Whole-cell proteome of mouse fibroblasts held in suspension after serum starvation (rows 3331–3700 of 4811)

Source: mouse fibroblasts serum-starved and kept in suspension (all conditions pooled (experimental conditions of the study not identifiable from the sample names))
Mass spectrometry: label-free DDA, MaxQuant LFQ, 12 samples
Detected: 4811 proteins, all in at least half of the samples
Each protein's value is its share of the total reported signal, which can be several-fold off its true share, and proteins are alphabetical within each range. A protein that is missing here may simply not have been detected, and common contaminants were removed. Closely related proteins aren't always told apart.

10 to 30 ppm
gene_name,accession,protein_name
Acap2,Q6ZQK5,"Arf-GAP with coiled-coil, ANK repeat and PH domain-containing protein 2"
Agfg2,Q80WC7,Arf-GAP domain and FG repeat-containing protein 2
Agpat1,O35083,1-acyl-sn-glycerol-3-phosphate acyltransferase alpha
Ap1s1,P61967,AP-1 complex subunit sigma-1A
Ap3s1,Q9DCR2,AP-3 complex subunit sigma-1
Apbb2,Q9DBR4,Amyloid beta precursor protein binding family B member 2
Apol9a,Q8VDU3,Apol9a protein
Araf,P04627,Serine/threonine-protein kinase A-Raf
Arfgef2,A2A5R2,Brefeldin A-inhibited guanine nucleotide-exchange protein 2
Arid5b,Q8BM75,AT-rich interactive domain-containing protein 5B
Arl2,Q9D0J4,ADP-ribosylation factor-like protein 2
Arl6ip6,Q8BH07,ADP-ribosylation factor-like protein 6-interacting protein 6
Ascc3,E9PZJ8,Activating signal cointegrator 1 complex subunit 3
Asf1a,Q9CQE6,Histone chaperone ASF1A
Atp6ap1,Q9R1Q9,V-type proton ATPase subunit S1
Atxn7l3b,Q3UD01,Ataxin-7-like protein 3B
Bacc1,Q9DCT6,BPTF-associated chromatin complex component 1
Bri3bp,Q8BXV2,BRI3-binding protein
Brox,Q8K2Q7,BRO1 domain-containing protein BROX
Ca5b,Q9QZA0,"Carbonic anhydrase 5B, mitochondrial"
Ccdc124,Q9D8X2,Coiled-coil domain-containing protein 124
Ccz1,Q8C1Y8,Vacuolar fusion protein CCZ1 homolog
Cdca5,Q9CPY3,Sororin
Cdh2,P15116,Cadherin-2
Cep192,E9Q4Y4,Centrosomal protein 192
Cmc1,Q9CPZ8,COX assembly mitochondrial protein homolog
Coa3,Q9D2R6,"Cytochrome c oxidase assembly factor 3 homolog, mitochondrial"
Coasy,Q9DBL7,Bifunctional coenzyme A synthase
Commd3,Q63829,COMM domain-containing protein 3
Commd6,Q3V4B5,COMM domain-containing protein 6
Commd8,Q9CZG3,COMM domain-containing protein 8
Coro7,Q9D2V7,Coronin-7
Cryzl1,Q921W4,Quinone oxidoreductase-like protein 1
Cul7,Q8VE73,Cullin-7
Cxxc1,Q9CWW7,CXXC-type zinc finger protein 1
Dctn5,Q9QZB9,Dynactin subunit 5
Ddx28,Q9CWT6,Probable ATP-dependent RNA helicase DDX28
Ddx55,Q6ZPL9,ATP-dependent RNA helicase DDX55
Degs1,O09005,Sphingolipid delta(4)-desaturase DES1
Dennd2b,Q924W7,DENN domain-containing protein 2B
Dhx40,Q6PE54,Probable ATP-dependent RNA helicase DHX40
Dnajc16,Q80TN4,DnaJ homolog subfamily C member 16
Dsn1,Q9CYC5,Kinetochore-associated protein DSN1 homolog
Dtnb,O70585,Dystrobrevin beta
Ece1,Q4PZA2,Endothelin-converting enzyme 1
Ect2,Q07139,Protein ECT2
Efhd2,Q9D8Y0,EF-hand domain-containing protein D2
Eif2d,Q61211,Eukaryotic translation initiation factor 2D
Eif4g3,Q80XI3,Eukaryotic translation initiation factor 4 gamma 3
Elf2,Q9JHC9,ETS-related transcription factor Elf-2
Etv6,P97360,Transcription factor ETV6
Fads3,Q9JJE7,Fatty acid desaturase 3
Fcsk,Q7TMC8,L-fucose kinase
Fkbp7,O54998,Peptidyl-prolyl cis-trans isomerase FKBP7
Fstl1,Q62356,Follistatin-related protein 1
Fxn,O35943,"Frataxin, mitochondrial"
Fyttd1,Q91Z49,UAP56-interacting factor
G6pc3,Q6NSQ9,Glucose-6-phosphatase 3
Gas1,Q01721,Growth arrest-specific protein 1
Gemin2,Q9CQQ4,Gem-associated protein 2
Gins3,Q9CY94,DNA replication complex GINS protein PSF3
Gk,Q64516,Glycerol kinase
Glul,P15105,Glutamine synthetase
Gpd1,P13707,"Glycerol-3-phosphate dehydrogenase [NAD(+)], cytoplasmic"
Grk2,Q99MK8,Beta-adrenergic receptor kinase 1
Gsk3a,Q2NL51,Glycogen synthase kinase-3 alpha
Guk1,Q64520,Guanylate kinase
Hax1,O35387,HCLS1-associated protein X-1
Hbs1l,Q69ZS7,HBS1-like protein
Hdac7,Q8C2B3,Histone deacetylase 7
Hspa2,P17156,Heat shock-related 70 kDa protein 2
Ifit3,Q64345,Interferon-induced protein with tetratricopeptide repeats 3
Ifrd2,Q9D8U0,Interferon-related developmental regulator 2
Igfbp7,Q61581,Insulin-like growth factor-binding protein 7
Il1rn,P25085,Interleukin-1 receptor antagonist protein
Inpp1,P49442,Inositol polyphosphate 1-phosphatase
Ints12,Q9D168,Integrator complex subunit 12
Ist1,Q9CX00,IST1 homolog
Jup,Q02257,Junction plakoglobin
Kdm3b,Q6ZPY7,Lysine-specific demethylase 3B
Kif13b,A0A286YCV9,Kinesin-like protein
Kif1b,Q60575,Kinesin-like protein KIF1B
Kif20b,Q80WE4,Kinesin-like protein KIF20B
Klhl22,Q99JN2,Kelch-like protein 22
Lclat1,Q3UN02,Lysocardiolipin acyltransferase 1
Lsm14b,Q8CGC4,Protein LSM14 homolog B
Ltbp3,Q61810,Latent-transforming growth factor beta-binding protein 3
Lztfl1,Q9JHQ5,Leucine zipper transcription factor-like protein 1
Man2b1,O09159,Lysosomal alpha-mannosidase
Map3k20,Q9ESL4,Mitogen-activated protein kinase kinase kinase 20
Med13,Q5SWW4,Mediator of RNA polymerase II transcription subunit 13
Med25,Q8VCB2,Mediator of RNA polymerase II transcription subunit 25
Med4,Q9CQA5,Mediator of RNA polymerase II transcription subunit 4
Mfsd10,Q9D2V8,Major facilitator superfamily domain-containing protein 10
Mia2,Q91ZV0,Melanoma inhibitory activity protein 2
Morc3,F7BJB9,MORC family CW-type zinc finger protein 3
Mphosph6,Q9D1Q1,M-phase phosphoprotein 6
Mrpl24,Q9CQ06,Large ribosomal subunit protein uL24m
Mrpl32,Q9DCI9,Large ribosomal subunit protein bL32m
Mrps16,Q9CPX7,Small ribosomal subunit protein bS16m
Nbas,E9Q411,Neuroblastoma amplified sequence
Ncaph2,Q8BSP2,Condensin-2 complex subunit H2
Ncbp3,Q8BZR9,Nuclear cap-binding protein subunit 3
Ncstn,P57716,Nicastrin
Ndufa11,Q9D8B4,NADH dehydrogenase [ubiquinone] 1 alpha subcomplex subunit 11
Necap1,Q9CR95,Adaptin ear-binding coat-associated protein 1
Nenf,Q9CQ45,Neudesin
Nf1,Q04690,Neurofibromin
Nfkbia,Q9Z1E3,NF-kappa-B inhibitor alpha
Nfxl1,E9Q8I7,"Nuclear transcription factor, X-box binding-like 1"
Nit1,Q8VDK1,Deaminated glutathione amidase
Nkap,Q9D0F4,NF-kappa-B-activating protein
Nosip,Q9D6T0,Nitric oxide synthase-interacting protein
Nsun4,Q9CZ57,5-cytosine rRNA methyltransferase NSUN4
Obsl1,D3YYU8,Obscurin-like protein 1
Orc1,Q9Z1N2,Origin recognition complex subunit 1
Orc5,Q9WUV0,Origin recognition complex subunit 5
Pacsin3,Q99JB8,Protein kinase C and casein kinase II substrate protein 3
Pals2,Q9JLB0,Protein PALS2
Parvb,Q9ES46,Beta-parvin
Pcyox1l,Q8C7K6,Prenylcysteine oxidase 1-like
Pde12,Q3TIU4,"2',5'-phosphodiesterase 12"
Pdgfrb,P05622,Platelet-derived growth factor receptor beta
Phc2,Q9QWH1,Polyhomeotic-like protein 2
Phf10,Q9D8M7,PHD finger protein 10
Phldb1,Q6PDH0,Pleckstrin homology-like domain family B member 1
Pi4k2a,Q2TBE6,Phosphatidylinositol 4-kinase type 2-alpha
Pip4k2c,Q91XU3,Phosphatidylinositol 5-phosphate 4-kinase type-2 gamma
Pla2g4a,P47713,Cytosolic phospholipase A2
Plscr1,Q9JJ00,Phospholipid scramblase 1
Polrmt,Q8BKF1,"DNA-directed RNA polymerase, mitochondrial"
Ppil3,Q9D6L8,Peptidyl-prolyl cis-trans isomerase-like 3
Ppox,P51175,Protoporphyrinogen oxidase
Ppp2cb,P62715,Serine/threonine-protein phosphatase 2A catalytic subunit beta isoform
Prcc,Q9EQC8,Papillary Renal Cell carcinoma (Translocation-associated)
Prkacb,P68181,cAMP-dependent protein kinase catalytic subunit beta
Prmt3,Q922H1,Protein arginine N-methyltransferase 3
Prrc1,Q3UPH1,Protein PRRC1
Prxl2a,Q9CYH2,Peroxiredoxin-like 2A
Psmd10,Q9Z2X2,26S proteasome non-ATPase regulatory subunit 10
Ptgr3,Q8BGC4,Prostaglandin reductase-3
Q3U6N9,Q3U6N9,UPF0488 protein C8orf33 homolog
Rab4a,P56371,Ras-related protein Rab-4A
Rabl6,Q5U3K5,Rab-like protein 6
Rad18,Q9QXK2,E3 ubiquitin-protein ligase RAD18
Rasa2,P58069,Ras GTPase-activating protein 2
Reep5,Q60870,Receptor expression-enhancing protein 5
Renbp,P82343,N-acylglucosamine 2-epimerase
Rheb,Q921J2,GTP-binding protein Rheb
Ric8a,Q3TIR3,Chaperone Ric-8A
Riox2,Q8CD15,Ribosomal oxygenase 2
Rpf1,Q7TND5,Ribosome production factor 1
Rpp38,Q80UU2,Ribonuclease P protein subunit p38
Rsrc1,Q9DBU6,Serine/Arginine-related protein 53
Sars2,Q9JJL8,"Serine--tRNA ligase, mitochondrial"
Sdf2,Q9DCT5,Stromal cell-derived factor 2
Sdhaf2,Q8C6I2,"Succinate dehydrogenase assembly factor 2, mitochondrial"
Sec61a2,Q9JLR1,Protein transport protein Sec61 subunit alpha isoform 2
Selenof,Q9ERR7,Selenoprotein F
Septin6,Q9R1T4,Septin-6
Setd7,Q8VHL1,Histone-lysine N-methyltransferase SETD7
Sh3pxd2b,A2AAY5,SH3 and PX domain-containing protein 2B
Slc5a3,Q9JKZ2,Sodium/myo-inositol cotransporter
Smap2,Q7TN29,Stromal membrane-associated protein 2
Smyd5,Q3TYX3,Protein-lysine N-trimethyltransferase SMYD5
Snap29,Q9ERB0,Synaptosomal-associated protein 29
Stat2,Q9WVL2,Signal transducer and activator of transcription 2
Steap2,Q8BWB6,Metalloreductase STEAP2
Stim2,P83093,Stromal interaction molecule 2
Stk38,Q91VJ4,Serine/threonine-protein kinase 38
Syf2,Q9D198,Pre-mRNA-splicing factor SYF2
Taok1,Q5F2E8,Serine/threonine-protein kinase TAO1
Tbc1d5,Q80XQ2,TBC1 domain family member 5
Tcf20,Q9EPQ8,Transcription factor 20
Tfcp2,Q9ERA0,Alpha-globin transcription factor CP2
Tmed4,Q8R1V4,Transmembrane emp24 domain-containing protein 4
Tns2,Q8CGB6,Tensin-2
Tnxb,E9Q2T3,Tenascin XB
Tollip,Q9QZ06,Toll-interacting protein
Tspan31,Q9CQ88,Tetraspanin-31
Ttc33,Q9D6K7,Tetratricopeptide repeat protein 33
Tuba4a,P68368,Tubulin alpha-4A chain
Ube2j1,Q9JJZ4,Ubiquitin-conjugating enzyme E2 J1
Ube2r2,Q6ZWZ2,Ubiquitin-conjugating enzyme E2 R2
Ube2v2,Q9D2M8,Ubiquitin-conjugating enzyme E2 variant 2
Ube4a,E9Q735,Ubiquitin conjugation factor E4 A
Upf3b,Q3ULL6,UPF3 regulator of nonsense transcripts homolog B (yeast)
Uri1,Q3TLD5,Unconventional prefoldin RPB5 interactor
Usp30,Q3UN04,Ubiquitin carboxyl-terminal hydrolase 30
Utp11,Q9CZJ1,Probable U3 small nucleolar RNA-associated protein 11
Utp23,Q9CX11,rRNA-processing protein UTP23 homolog
Utp25,Q8BTT6,U3 small nucleolar RNA-associated protein 25 homolog
Vps37c,Q8R105,Vacuolar protein sorting-associated protein 37C
Vps39,Q8R5L3,Vam6/Vps39-like protein
Zmym3,Q9JLM4,Zinc finger MYM-type protein 3
Znf687,Q9D2D7,Zinc finger protein 687

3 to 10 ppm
gene,protein_id,protein_name
Aamp,J3QN89,Angio-associated migratory cell protein
Abcb10,Q9JI39,"ATP-binding cassette sub-family B member 10, mitochondrial"
Abhd10,Q6PE15,"Palmitoyl-protein thioesterase ABHD10, mitochondrial"
Abraxas2,Q3TCJ1,BRISC complex subunit Abraxas 2
Acy1,Q99JW2,Aminoacylase-1
Afg3l1,Q920A7,Mitochondrial inner membrane m-AAA protease component AFG3L1
Agap3,Q8VHH5,"Arf-GAP with GTPase, ANK repeat and PH domain-containing protein 3"
Akap9,Q70FJ1,A-kinase anchor protein 9
Akr1e2,Q9DCT1,"1,5-anhydro-D-fructose reductase"
Amacr,O09174,Alpha-methylacyl-CoA racemase
Ankmy2,Q3TPE9,Ankyrin repeat and MYND domain-containing protein 2
Atg7,Q9D906,Ubiquitin-like modifier-activating enzyme ATG7
Atp6v0a1,Q9Z1G4,V-type proton ATPase 116 kDa subunit a 1
B3glct,Q8BHT6,"Beta-1,3-glucosyltransferase"
Bag5,Q8CI32,BAG family molecular chaperone regulator 5
Bphl,Q8R164,Serine hydrolase BPHL
Bpnt2,Q80V26,"Golgi-resident adenosine 3',5'-bisphosphate 3'-phosphatase"
Brat1,Q8C3R1,Integrator complex assembly factor BRAT1
Cavin2,Q63918,Caveolae-associated protein 2
Cbr4,Q91VT4,3-oxoacyl-[acyl-carrier-protein] reductase
Ccdc134,Q8C7V8,Coiled-coil domain-containing protein 134
Cdan1,Q8CC12,Codanin-1
Chd8,Q09XV5,Chromodomain-helicase-DNA-binding protein 8
Chmp1a,Q921W0,Charged multivesicular body protein 1a
Chmp6,P0C0A3,Charged multivesicular body protein 6
Cit,P49025,Citron Rho-interacting kinase
Clcc1,Q99LI2,Chloride channel CLIC-like protein 1
Cog3,Q8CI04,Conserved oligomeric Golgi complex subunit 3
Cpped1,Q8BFS6,Serine/threonine-protein phosphatase CPPED1
Crot,Q9DC50,Peroxisomal carnitine O-octanoyltransferase
Cstf2t,Q8C7E9,Cleavage stimulation factor subunit 2 tau variant
Cttnbp2nl,Q99LJ0,CTTNBP2 N-terminal-like protein
Dcaf7,P61963,DDB1- and CUL4-associated factor 7
Ddr2,Q62371,Discoidin domain-containing receptor 2
Dhx33,Q80VY9,ATP-dependent RNA helicase DHX33
Dnah14,A0A140LIJ4,"Dynein, axonemal, heavy chain 14"
Egr1,P08046,Early growth response protein 1
Eif4e2,Q8BMB3,Eukaryotic translation initiation factor 4E type 2
Eif4enif1,Q9EST3,Eukaryotic translation initiation factor 4E transporter
Eml2,Q7TNG5,Echinoderm microtubule-associated protein-like 2
Eri3,Q8C460,ERI1 exoribonuclease 3
Espl1,P60330,Separin
Exoc2,Q9D4H1,Exocyst complex component 2
Fanci,Q8K368,Fanconi anemia group I protein homolog
Fndc3a,Q8BX90,Fibronectin type-III domain-containing protein 3A
Fryl,F8VQ05,FRY like transcription coactivator
Gabpa,Q00422,GA-binding protein alpha chain
Gamt,O35969,Guanidinoacetate N-methyltransferase
Gbp3,Q61107,Guanylate-binding protein 3
Ggact,Q923B0,Gamma-glutamylaminecyclotransferase
Ghitm,Q91VC9,Growth hormone-inducible transmembrane protein
Gle1,Q8R322,mRNA export factor GLE1
Gnl3l,Q6PGG6,Guanine nucleotide-binding protein-like 3-like protein
Golm2,Q6P2L7,Protein GOLM2
Golt1b,Q9CR60,Vesicle transport protein GOT1B
Gpat4,Q8K2C8,Glycerol-3-phosphate acyltransferase 4
Gprc5a,Q8BHL4,Retinoic acid-induced protein 3
Grn,P28798,Progranulin
Gstt3,Q99L20,Glutathione S-transferase theta-3
Gtf2h4,O70422,General transcription factor IIH subunit 4
Haus3,Q8QZX2,HAUS augmin-like complex subunit 3
Haus5,Q9D786,HAUS augmin-like complex subunit 5
Hdgfl3,Q9JMG7,Hepatoma-derived growth factor-related protein 3
Herc4,Q6PAV2,Probable E3 ubiquitin-protein ligase HERC4
Hip1r,Q9JKY5,Huntingtin-interacting protein 1-related protein
Ireb2,Q811J3,Iron-responsive element-binding protein 2
Irf3,P70671,Interferon regulatory factor 3
Itgb5,O70309,Integrin beta-5
Jund,P15066,Transcription factor JunD
Kif3a,P28741,Kinesin-like protein KIF3A
Kirrel1,Q80W68,Kin of IRRE-like protein 1
Knop1,Q9Z2Q2,Lysine-rich nucleolar protein 1
Lypla1,P97823,Acyl-protein thioesterase 1
Lyrm4,Q8K215,LYR motif-containing protein 4
Lzic,Q8K3C3,Protein LZIC
Map1lc3b,Q9CQV6,Microtubule-associated protein 1 light chain 3 beta
Map6,Q7TSJ2,Microtubule-associated protein 6
Mau2,Q9D2X5,MAU2 chromatid cohesion factor homolog
Meaf6,Q2VPQ9,Chromatin modification-related protein MEAF6
Med18,Q9CZ82,Mediator of RNA polymerase II transcription subunit 18
Meis2/Meis1,P97367,Homeobox protein Meis2
Micos13,Q8R404,MICOS complex subunit MIC13
Mphosph8,Q3TYA6,M-phase phosphoprotein 8
Mrm3,Q5ND52,"rRNA methyltransferase 3, mitochondrial"
Mrpl27,Q99N92,Large ribosomal subunit protein bL27m
Mrtfb,P59759,Myocardin-related transcription factor B
Msh3,P13705,DNA mismatch repair protein Msh3
Mtco1,P00397,Cytochrome c oxidase subunit 1
Mtpap,Q9D0D3,"Poly(A) RNA polymerase, mitochondrial"
Nabp2,Q8R2Y9,SOSS complex subunit B1
Nbn,Q9R207,Nibrin
Nectin2,P32507,Nectin-2
Nhlrc2,Q8BZW8,NHL repeat-containing protein 2
Nptn,P97300,Neuroplastin
Nradd,Q8CJ26,Death domain-containing membrane protein NRADD
Nsrp1,Q5NCR9,Nuclear speckle splicing regulatory protein 1
Nxt1/Nxt2,Q9QZV9,NTF2-related export protein 1
Osbpl3,Q9DBS9,Oxysterol-binding protein-related protein 3
Otud6b,Q8K2H2,Deubiquitinase OTUD6B
Pam16,Q9CQV1,Mitochondrial import inner membrane translocase subunit TIM16
Parp3,Q3ULW8,Protein mono-ADP-ribosyltransferase PARP3
Pdzd8,B9EJ80,PDZ domain-containing protein 8
Phf2,Q9WTU0,Lysine-specific demethylase PHF2
Phf3,B2RQG2,PHD finger protein 3
Pip5k1a,P70182,Phosphatidylinositol 4-phosphate 5-kinase type-1 alpha
Plcd3,Q8K2J0,"1-phosphatidylinositol 4,5-bisphosphate phosphodiesterase delta-3"
Plekha2,Q9ERS5,Pleckstrin homology domain-containing family A member 2
Plekho2,Q8K124,Pleckstrin homology domain-containing family O member 2
Plscr3,Q9JIZ9,Phospholipid scramblase 3
Pmf1,Q9CPV5,Polyamine-modulated factor 1
Pol,P10400,Retrovirus-related Pol polyprotein
Pold3,Q9EQ28,DNA polymerase delta subunit 3
Polr1b,P70700,DNA-directed RNA polymerase I subunit RPA2
Polr2f,P61219,"DNA-directed RNA polymerases I, II, and III subunit RPABC2"
Pon2,Q62086,Serum paraoxonase/arylesterase 2
Ppp1r21,Q3TDD9,Protein phosphatase 1 regulatory subunit 21
Ptpn9,O35239,Tyrosine-protein phosphatase non-receptor type 9
Pus10,Q9D3U0,tRNA pseudouridine synthase Pus10
Pygo2,Q3V113,Pygopus 2
Rabepk,Q8VCH5,Rab9 effector protein with kelch motifs
Rasa1,E9PYG6,Ras GTPase-activating protein 1
Rassf2,Q8BMS9,Ras association domain-containing protein 2
Retreg3,Q9CQV4,Reticulophagy regulator 3
Samd9l,Q69Z37,Sterile alpha motif domain-containing protein 9-like
Scoc,Q78YZ6,Short coiled-coil protein
Sdcbp,O08992,Syntenin-1
Sde2,Q8K1J5,Splicing regulator SDE2
Sel1l,Q9Z2G6,Protein sel-1 homolog 1
Selenoi,Q80TA1,Ethanolaminephosphotransferase 1
Sfswap,Q3USH5,"Splicing factor, suppressor of white-apricot homolog"
Sh3glb2,Q8R3V5,Endophilin-B2
Sipa1,E9Q0Y4,Signal-induced proliferation-associated protein 1
Slc12a4,Q9JIS8,Solute carrier family 12 member 4
Slc12a7,Q9WVL3,Solute carrier family 12 member 7
Slc29a1,Q9JIM1,Equilibrative nucleoside transporter 1
Slc30a7,Q9JKN1,Zinc transporter 7
Slc33a1,Q99J27,Acetyl-coenzyme A transporter 1
Slc4a7,Q8BTY2,Sodium bicarbonate cotransporter 3
Slmap,Q3URD3,Sarcolemmal membrane-associated protein
Smarca2,Q6DIC0,SWI/SNF-related matrix-associated actin-dependent regulator of chromatin subfamily A member 2
Snx17,Q8BVL3,Sorting nexin-17
Ss18,Q62280,Protein SSXT
Strbp,Q91WM1,Spermatid perinuclear RNA-binding protein
Swi5,Q8K3D3,DNA repair protein SWI5 homolog
Tanc1,Q0VGY8,Protein TANC1
Tarbp2,P97473,RISC-loading complex subunit TARBP2
Tars3,Q8BLY2,"Threonine--tRNA ligase 2, cytoplasmic"
Tia1,Q8CII5,Cytotoxic granule-associated RNA binding protein 1
Timm10b,Q9WV96,Mitochondrial import inner membrane translocase subunit Tim10 B
Tmed7,E9Q7G1,Transmembrane emp24 domain-containing protein 7
Tmt1a,Q8C6B0,Methyltransferase like 7A1
Trappc3,O55013,Trafficking protein particle complex subunit 3
Trim24,Q64127,Transcription intermediary factor 1-alpha
Trmt6,Q8CE96,tRNA (adenine(58)-N(1))-methyltransferase non-catalytic subunit TRM6
Trmt61a,Q80XC2,tRNA (adenine(58)-N(1))-methyltransferase catalytic subunit TRMT61A
Ttf2,Q5NC05,Transcription termination factor 2
Tubgcp3,P58854,Gamma-tubulin complex component 3
Ube2g2,P60605,Ubiquitin-conjugating enzyme E2 G2
Ube2q1,Q7TSS2,Ubiquitin-conjugating enzyme E2 Q1
Uck2,Q99PM9,Uridine-cytidine kinase 2
Uqcc1,Q9CWU6,Ubiquinol-cytochrome c reductase complex assembly factor 1
Usp24,B1AY13,Ubiquitin carboxyl-terminal hydrolase 24
Usp34,Q6ZQ93,Ubiquitin carboxyl-terminal hydrolase 34
Usp48,Q3V0C5,Ubiquitin carboxyl-terminal hydrolase 48
Vps51,Q3UVL4,Vacuolar protein sorting-associated protein 51 homolog
Wac,Q924H7,WW domain-containing adapter protein with coiled-coil
Xaf1,Q5NBU8,XIAP-associated factor 1
Yif1b,Q9CX30,Protein YIF1B
Zbtb7a,O88939,Zinc finger and BTB domain-containing protein 7A
Zdhhc3,Q8R173,Palmitoyltransferase ZDHHC3
Zmym4,A2A791,Zinc finger MYM-type protein 4
Znf593,Q9DB42,Zinc finger protein 593
Znf740,Q6NZQ6,Zinc finger protein 740
Zng1,Q8VEH6,Zinc-regulated GTPase metalloprotein activator 1